== Small ribosomal subunit protein uS12A (rps23) in Schizosaccharomyces pombe ==

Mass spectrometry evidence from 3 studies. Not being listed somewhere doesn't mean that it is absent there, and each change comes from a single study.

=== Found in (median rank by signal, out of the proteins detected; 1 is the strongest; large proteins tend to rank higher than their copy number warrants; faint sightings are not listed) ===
- cultured cells | rank 430 of 2400 (2 studies, 180 to 670)

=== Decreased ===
- phosphate-free medium for 8 h vs before starvation — Schizosaccharomyces pombe whole-cell lysates — 2.6x
- phosphate-free medium for 12 h vs before starvation — Schizosaccharomyces pombe whole-cell lysates — 3.1x
- phosphate-free medium for 24 h vs before starvation — Schizosaccharomyces pombe whole-cell lysates — 5.1x